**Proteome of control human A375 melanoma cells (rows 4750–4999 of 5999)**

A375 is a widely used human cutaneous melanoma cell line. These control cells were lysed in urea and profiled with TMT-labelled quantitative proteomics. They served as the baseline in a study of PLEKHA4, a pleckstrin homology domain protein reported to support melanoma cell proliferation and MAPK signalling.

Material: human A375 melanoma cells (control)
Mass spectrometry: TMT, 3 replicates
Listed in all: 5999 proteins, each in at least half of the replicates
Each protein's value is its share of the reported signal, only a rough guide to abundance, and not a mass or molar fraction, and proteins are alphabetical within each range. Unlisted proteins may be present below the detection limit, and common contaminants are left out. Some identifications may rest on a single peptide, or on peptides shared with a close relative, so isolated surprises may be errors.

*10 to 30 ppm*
Epididymis secretory sperm binding protein (A0A384P5S9); cDNA FLJ78096, highly similar to Homo sapiens actin, alpha, cardiac muscle (ACTC), mRNA (A8K3K1); UDP-glucuronic acid decarboxylase 1 (A8K3Q3); Rab proteins geranylgeranyltransferase component A (A8K545); cDNA FLJ77256, highly similar to Homo sapiens SH3-domain binding protein 4 (SH3BP4), mRNA (A8K594); cDNA FLJ78298 (A8K948); cDNA FLJ77771, highly similar to Homo sapiens replication initiator 1, mRNA (A8K9F5); ATP-binding cassette sub-family C member 4 (ABCC4); Costars family protein ABRACL (ABRACL); Actin-related protein 8 (ACTR8); Adhesion G-protein-coupled receptor V1 (ADGRV1); Dol-P-Man:Man(5)GlcNAc(2)-PP-Dol alpha-1,3-mannosyltransferase (ALG3); Anoctamin (ANO8); Rho GTPase-activating protein 29 (ARHGAP29); ARL14 effector protein (ARL14EP); ADP-ribosylation factor-like protein 15 (ARL15).
Arylsulfatase A, isoform CRA_a (ARSA); ATPase family AAA domain-containing protein 5 (ATAD5); AURKAIP1 protein (AURKAIP1); Late secretory pathway protein AVL9 homolog (AVL9); cDNA, FLJ93143, highly similar to Homo sapiens complement component 7 (C7), mRNA (B2R6W1); cDNA FLJ40245 fis, clone TESTI2023968, highly similar to GC-RICH SEQUENCE DNA-BINDING FACTOR (B3KUM5); RAC-alpha serine/threonine-protein kinase (B3KVH4); cDNA FLJ45019 fis, clone BRAWH3015825 (B3KX99); cDNA FLJ46689 fis, clone TRACH3012106, highly similar to Band 4.1-like protein 3 (B3KY28); cDNA FLJ57931, highly similar to MORC family CW-type zinc finger 3 (B4DHJ4); cDNA FLJ60663, highly similar to Krueppel-like factor 5 (B4DL96); cDNA FLJ54072, highly similar to G-protein coupled receptor 56 (B4DM06); cDNA FLJ51920, highly similar to TATA-box-binding protein (B4DPC1); Sorting nexin-17 (B4DQ37); cDNA FLJ52686, highly similar to Homo sapiens LysM, peptidoglycan-binding, domain containing 1 (LYSMD1), mRNA (B4DQI5); Nuclear distribution protein nudE-like 1 (B4DS41).
E3 ubiquitin-protein ligase RING1 (B4DVB5); cDNA FLJ50890, highly similar to Mitochondrial 39S ribosomal protein L3 (B4DW56); Histone-lysine N-trimethyltransferase SMYD5 (B4DX46); non-specific serine/threonine protein kinase (B4DZC9); cDNA FLJ56541, highly similar to Ubiquilin-2 (B4DZF1); cDNA FLJ56521, highly similar to Homo sapiens transcription termination factor, RNA polymerase I (TTF1), mRNA (B4DZG2); cDNA FLJ56367 (B4DZH7); cDNA FLJ61049, highly similar to Homo sapiens RAN binding protein 10 (RANBP10), mRNA (B4E1Y2); cDNA FLJ56867, highly similar to Transcriptional regulator ATRX (B7Z1D8); cDNA FLJ55918, highly similar to Echinoderm microtubule-associated protein-like 2 (B7Z2F5); cDNA FLJ59908, highly similar to Tumor necrosis factor receptor superfamily member 10B (B7Z3M7); cDNA FLJ50627, highly similar to Homo sapiens angel homolog 2 (Drosophila) (ANGEL2), mRNA (B7Z5N3); cDNA FLJ61718, highly similar to Apical-like protein (B7Z682); Mediator of RNA polymerase II transcription subunit 26 (B8ZZF3); B9 domain-containing protein 2 (B9D2); Baculoviral IAP repeat-containing protein 2 (BIRC2).
Bridge-like lipid transfer protein family member 2 (BLTP2); BCL2/adenovirus E1B 19 kDa protein-interacting protein 3 (BNIP3); Ribosome biogenesis protein BOP1 (BOP1); Seipin (BSCL2); C10orf2 protein (C10orf2); Chromosome 19 open reading frame 2 (C19orf2); UPF0449 protein C19orf25 (C19orf25); Truncated C1GALT1-specific chaperone 1 (C1GALT1C1); Phospholipid transfer protein C2CD2L (C2CD2L); CDK2-associated and cullin domain-containing protein 1 (CACUL1); Adenylyl cyclase-associated protein (CAP2); Probable cysteine--tRNA ligase, mitochondrial (CARS2); Protein CASC3 (CASC3); Coiled-coil domain-containing protein 102A (CCDC102A); Coiled-coil domain-containing protein 175 (CCDC175); G2/mitotic-specific cyclin-B1 (CCNB1).
Cyclin-L1 (CCNL1); CD58 protein (CD58); Cyclin-dependent kinase 2-associated protein 1 (CDK2AP1); Centrosomal protein of 290 kDa (CEP290); Centrosomal protein of 41 kDa (CEP41); Bucentaur (CFDP1); MICOS complex subunit MIC25 (CHCHD6); Coiled-coil-helix-coiled-coil-helix domain-containing protein 7 (CHCHD7); Chromodomain-helicase-DNA-binding protein 1-like (CHD1L); Chromodomain-helicase-DNA-binding protein 3 (CHD3); Chromodomain-helicase-DNA-binding protein 6 (CHD6); Cyclin-dependent kinases regulatory subunit (CKS1B); Claudin domain-containing protein 1 (CLDND1); Chloride intracellular channel protein 5 (CLIC5); Cisplatin resistance related protein CRR9p, isoform CRA_c (CLPTM1L); Citramalyl-CoA lyase, mitochondrial (CLYBL).
Cx9C motif-containing protein 4 (CMC4); Copine-8 (CPNE8); Casein kinase I isoform epsilon (CSNK1E); Alternative protein CSRP2BP (CSRP2BP); CXXC-type zinc finger protein 1 (CXXC1); Cytochrome b5 (CYB5A); DENN domain-containing protein 4B (DENND4B); Uncharacterized protein DKFZp781P1796 (DKFZp781P1796); Homeobox protein DLX-1 (DLX1); Dynamin-1-like protein (DNM1L); 2-(3-amino-3-carboxypropyl)histidine synthase subunit 1 (DPH1); RNA/RNP complex-1-interacting phosphatase (DUSP11); Dynein light chain 2, cytoplasmic (DYNLL2); Dynein light chain Tctex-type 3 (DYNLT3); Eukaryotic elongation factor 2 kinase (EEF2K); Protein EFR3 homolog A (EFR3A).
Translation initiation factor eIF-2B subunit delta (EIF2B4); Ephrin type-B receptor 3 (EPHB3); Fas apoptotic inhibitory molecule 1 (FAIM); Family with sequence similarity 51, member A1, isoform CRA_a (FAM51A1); FERM, ARHGEF and pleckstrin domain-containing protein 2 (FARP2); phenylalanine--tRNA ligase (FARS2); Fibroblast growth factor receptor (FGFR1); Acyl-coenzyme A diphosphatase FITM2 (FITM2); Peptidyl-prolyl cis-trans isomerase FKBP14 (FKBP14); ORAI calcium release-activated calcium modulator 1 (FLJ14466); Forkhead box protein K2 (FOXK2); FAD-dependent oxidoreductase domain-containing protein 1 (FOXRED1); FERM domain-containing protein 6 (FRMD6); Ras-GTPase-activating protein SH3-domain-binding protein (G3BP); DNA-directed RNA polymerase II subunit GRINL1A (GCOM1); Guanine nucleotide-binding protein G(i) subunit alpha-1 (GNAI1).
Protein GOLM2 (GOLM2); Vesicle transport protein GOT1B (GOLT1B); GPN-loop GTPase 1 (GPN1); Integral membrane protein GPR180 (GPR180); Histone H3.1t (H3-4); HAUS augmin-like complex subunit 4 (HAUS4); Nuclear nucleic acid-binding protein C1D (hCG_2017386); HCG36935, isoform CRA_b (hCG_36935); HD domain containing 2, isoform CRA_a (HDDC2); dimethylargininase (HEL-S-277); Prostaglandin reductase 2 (HEL-S-298); Hyaluronan mediated motility receptor (HMMR); Vacuolar protein sorting-associated protein 41 homolog (HVPS41); Intraflagellar transport protein 27 homolog (IFT27); Interleukin enhancer-binding factor 3 (ILF3); Inositol polyphosphate 4-phosphatase type II (INPP4B).
Interferon regulatory factor 3 (IRF3); Integral membrane protein 2C (ITM2C); Kelch-like ECH-associated protein 1 (KEAP1); Kinesin-associated protein 3 (KIFAP3); DNA/RNA-binding protein KIN17 (KIN); Kin of IRRE-like protein 1 (KIRREL1); Keratin, type I cytoskeletal 20 (KRT20); Keratinocyte-associated protein 2 (KRTCAP2); lipoyl synthase (LIAS); Lipopolysaccharide-induced tumor necrosis factor-alpha factor (LITAF); G-protein coupled receptor-associated protein LMBRD2 (LMBRD2); U6 snRNA-associated Sm-like protein LSm3 (LSM3); Latent-transforming growth factor beta-binding protein 3 (LTBP3); Alpha-mannosidase 2C1 (MAN2C1); MAP7 domain-containing protein 3 (MAP7D3); Mediator of RNA polymerase II transcription subunit 1 (MED1).
Mediator of RNA polymerase II transcription subunit 9 (MED9); tRNA (guanine-N(7)-)-methyltransferase (METTL1); Mixed lineage kinase domain-like protein (MLKL); Meiosis-specific nuclear structural protein 1 (MNS1); Large ribosomal subunit protein uL30m (MRPL30); 39S ribosomal protein S18a, mitochondrial (MRPS18A); Mitotic-spindle organizing protein 1 (MZT1); Cytoplasmic protein NCK1 (NCK1); NADH-ubiquinone oxidoreductase chain 1 (ND1); NADH-ubiquinone oxidoreductase chain 2 (ND2); NADPH-dependent diflavin oxidoreductase 1 (NDOR1); NADH dehydrogenase [ubiquinone] 1 alpha subcomplex assembly factor 8 (NDUFAF8); NADH dehydrogenase [ubiquinone] 1 beta subcomplex subunit 8, mitochondrial (NDUFB8); Neuronal growth regulator 1 (NEGR1); Serine/threonine-protein kinase Nek1 (NEK1); Neugrin (NGRN).
BOS complex subunit NOMO2 (NOMO2); GATOR1 complex protein NPRL2 (NPRL2); Diphosphoinositol polyphosphate phosphohydrolase 1 (NUDT3); Origin recognition complex subunit 4 (ORC4L); tRNA N6-adenosine threonylcarbamoyltransferase (OSGEP); Proteasomal ATPase-associated factor 1 (PAAF1); PDZ and LIM domain protein 2 (PDLIM2); Peroxin-1 (PEX1); Phosphatase and actin regulator 4 (PHACTR4); Prohibitin 1 (PHB1); Phosphatidylinositol 4-kinase alpha (PI4KA); Phosphatidylinositol 4,5-bisphosphate 3-kinase catalytic subunit beta isoform (PIK3CB); PITH domain-containing protein 1 (PITHD1); Tissue-type plasminogen activator (PLAT); 1-phosphatidylinositol 4,5-bisphosphate phosphodiesterase delta-3 (PLCD3); Pleckstrin homology domain-containing family G member 5 (PLEKHG5).
Serine/threonine-protein phosphatase 2A 56 kDa regulatory subunit (PPP2R5C); Calcineurin subunit B type 1 (PPP3R1); DNA-directed primase/polymerase protein (PRIMPOL); Exopolyphosphatase PRUNE1 (PRUNE1); Proteasome assembly chaperone 2 (PSMG2); RBR-type E3 ubiquitin transferase (Q59HA2); 4a-hydroxytetrahydrobiopterin dehydratase (Q6LEE2); Endoplasmic reticulum DnaJ/PDI fusion protein 3 (Q6YPB0); cDNA FLJ46245 fis, clone TESTI4020596, highly similar to Homo sapiens calpain 5 (CAPN5) (Q6ZRM8); Ras-related protein Rab (Q7Z4W7); Lipase (Q9HBL9); Beta-actin (Q9UE89); Rab11 family-interacting protein 2 (RAB11FIP2); Ras-related protein Rab-2B (RAB2B); Rab GTPase-binding effector protein 2 (RABEP2); Serine hydrolase RBBP9 (RBBP9).
ATP-dependent DNA helicase (RECQL5); Regulatory factor X-associated protein (RFXAP); Ubiquitin-ribosomal protein eS31 fusion protein (RPS27A); Serine/Arginine-related protein 53 (RSRC1); Reticulon (RTN3); Protein SAAL1 (SAAL1); Myotubularin-related protein 5 (SBF1); Selenoprotein T (SELENOT); Seizure related 6-like protein 2 isoform C (SEZ6L2); Splicing factor, suppressor of white-apricot homolog (SFSWAP); Solute carrier family 22 member 18 (SLC22A18); Solute carrier family 26, member 6 (SLC26A6); Solute carrier family 35 member E1 (SLC35E1); Solute carrier family 7 (Cationic amino acid transporter, y+ system), member 6, isoform CRA_a (SLC7A6); N-lysine methyltransferase SMYD2 (SMYD2); Sorting nexin-21 (SNX21).
Spermatogenesis-associated serine-rich protein 2 (SPATS2); Kinetochore protein Spc25 (SPC25); Spectrin alpha chain, non-erythrocytic 1 (SPTAN1); SRGAP1 (SRGAP1); Stanniocalcin-1 (STC1); Spermatid perinuclear RNA-binding protein (STRBP); Syntaxin-18 (STX18); TBC1 domain family member 10B (TBC1D10B); T-box 3 (Ulnar mammary syndrome), isoform CRA_a (TBX3); TMEM106B protein (TMEM106B); Tenascin (TNC); Tumor necrosis factor alpha-induced protein 8 (TNFAIP8); Torsin-1A-interacting protein 1 (TOR1AIP1); Tumor protein p63-regulated gene 1-like protein (TPRG1L); Trafficking protein particle complex subunit 13 (TRAPPC13); tRNA dimethylallyltransferase (TRIT1).
tRNA (guanine(10)-N2)-methyltransferase homolog (TRMT11); 2-phosphotransferase (TRPT1); Pre-rRNA-processing protein TSR2 homolog (TSR2); Ubiquitin-like modifier-activating enzyme 7 (UBA7); Ubiquitin-conjugating enzyme E2 D1 (UBE2D1); NEDD8-conjugating enzyme UBE2F (UBE2F); Ubiquitin-conjugating enzyme E2 variant 3 (UEVLD); RING finger protein unkempt homolog (UNK); Vesicle transport protein USE1 (USE1); Upstream stimulatory factor 2 (USF2); Ubiquitin carboxyl-terminal hydrolase 16 (USP16); rRNA-processing protein UTP23 homolog (UTP23); Protein UXT (UXT); Vacuolar protein sorting-associated protein 51 homolog (VPS51); VRK2 protein (VRK2); Vesicle transport through interaction with t-SNAREs homolog 1A (VTI1A).
WASH complex subunit 3 (WASHC3); WW domain-containing transcription regulator protein 1 (WWTR1); Xyloside xylosyltransferase 1 (XXYLT1); Protein yippee-like 5 (YPEL5); Protein archease (ZBTB8OS); Zinc finger protein 384, isoform CRA_a (ZNF384); Zinc finger protein 462 (ZNF462); Zinc finger protein 609 (ZNF609); NFX1-type zinc finger-containing protein 1 (ZNFX1); Zinc finger, UBR1 type 1, isoform CRA_c (ZUBR1).